Title: PA14_35300, Gluconate 2-dehydrogenase subunit 3 family protein, Pseudomonas aeruginosa [A0A0H2ZB37]

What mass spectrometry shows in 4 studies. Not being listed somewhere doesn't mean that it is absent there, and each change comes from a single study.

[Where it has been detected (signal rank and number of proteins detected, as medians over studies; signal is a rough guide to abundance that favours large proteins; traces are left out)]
* cultured cells; #1600 of 2600 (3 studies, 1500 to 1800)

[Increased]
* Pseudomonas aeruginosa PA14 liquid cultures; 3 h vs 1 h of growth: 2.7-fold (n=4)

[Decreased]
* Pseudomonas aeruginosa UCBPP-PA14 cells in MOPS minimal medium; nutrient-replete growth vs 48 h nitrogen starvation: 5.4-fold (n=4)